## C23G10.2 – RutC family protein C23G10.2, Caenorhabditis elegans

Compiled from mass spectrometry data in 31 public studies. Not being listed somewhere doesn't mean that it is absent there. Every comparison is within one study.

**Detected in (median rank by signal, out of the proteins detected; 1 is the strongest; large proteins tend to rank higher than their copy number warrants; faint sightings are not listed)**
  whole organism — no. 260 of 4100 (6 studies, 170 to 2100)
  young adult — no. 360 of 4900 (3 studies, 240 to 690)
  whole animal — no. 480 of 4700 (4 studies, 330 to 2800)
  larva — no. 440 of 3300 (1 study)
  whole body — no. 550 of 4900 (10 studies, middle half 450 to 710)
  dauer larva — no. 500 of 3100 (1 study)
  adult worm — no. 440 of 2100 (1 study)
  whole worm — no. 380 of 1400 (1 study)
  L4 larva — no. 640 of 3800 (2 studies, 580 to 700)
  gravid adult — no. 880 of 3400 (1 study)
  germline — no. 460 of 720 (1 study)

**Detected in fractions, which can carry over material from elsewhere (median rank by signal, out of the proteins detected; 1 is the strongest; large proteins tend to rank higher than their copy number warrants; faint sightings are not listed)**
  whole-animal lysate, soluble fraction — no. 150 of 4000 (1 study)

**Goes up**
  whole adult C. elegans worms; day 5 vs day 1 of adulthood, wild type: 1.6x (n=4)
  whole adult C. elegans worms; daf-2(e1370) vs wild type, both at day 15 of adulthood: 1.8x (n=4)

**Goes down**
  insoluble protein aggregates from Caenorhabditis elegans; day 6 vs day 0, wild type: 1.7x (n=3)
  whole adult Caenorhabditis elegans worms fed E. coli HT115; ncl-1 RNAi vs control RNAi at adult day 6: 1.6x (n=5)
  whole adult Caenorhabditis elegans worms fed E. coli HT115; adult day 12 vs adult day 2, both control RNAi: 1.5x (n=5)